Sus scrofa DNM1L Dynamin-1-like protein

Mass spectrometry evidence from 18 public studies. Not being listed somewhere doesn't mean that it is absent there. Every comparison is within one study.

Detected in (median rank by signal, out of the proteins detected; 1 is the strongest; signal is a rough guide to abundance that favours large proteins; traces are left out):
* left ventricle	#470 of 5000 (1 study)
* left atrium	#480 of 5200 (1 study)
* right atrium	#530 of 5200 (1 study)
* right ventricle	#530 of 5000 (1 study)
* artery	#420 of 2100 (1 study)
* pituitary gland	#920 of 6400 (1 study)
* heart left ventricle	#710 of 2400 (2 studies, 620 to 800)
* longissimus dorsi muscle	#1100 of 5100 (1 study)
* pancreatic ductal organoids	#1500 of 8300 (1 study)
* granulosa cells	#1000 of 3700 (2 studies, 720 to 1300)
* anterior pituitary cells	#1400 of 6400 (1 study)
* lung lower lobe	#1200 of 3200 (1 study)
* oocytes	#870 of 1700 (1 study)
* lung upper lobe	#1200 of 2900 (1 study)
* skeletal muscle	#1200 of 3000 (1 study)
* lung	#1600 of 4200 (2 studies, 1500 to 1700)
* airway leukocytes	#1400 of 2400 (1 study)
* pancreas	#2300 of 6500 (2 studies, 2100 to 2500)
* peripheral blood mononuclear cells	#1600 of 2800 (1 study)

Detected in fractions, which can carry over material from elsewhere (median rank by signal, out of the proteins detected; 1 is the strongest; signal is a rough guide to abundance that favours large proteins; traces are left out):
* artery, decellularized extracellular matrix	#460 of 2400 (1 study)

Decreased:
* longissimus dorsi muscle of large-body Lijiang pigs; 6 months vs 0 months old, large-body Lijiang pigs: 1.6x (n=3)